Title: MYL3 (myosin, light chain 3, alkali) in Equus caballus [ENSECAP00000015141]

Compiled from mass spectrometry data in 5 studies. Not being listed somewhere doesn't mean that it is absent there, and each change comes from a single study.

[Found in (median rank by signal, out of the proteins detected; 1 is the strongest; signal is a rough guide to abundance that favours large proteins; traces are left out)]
  left ventricle — rank 54 of 3600 (2 studies, 19 to 89)
  right ventricle — rank 130 of 4600 (1 study)
  right atrium — rank 270 of 3900 (2 studies, 66 to 470)
  left atrium — rank 310 of 3100 (3 studies, 240 to 340)
  articular cartilage — rank 860 of 3000 (1 study)
  superficial digital flexor tendon — rank 1200 of 4600 (1 study)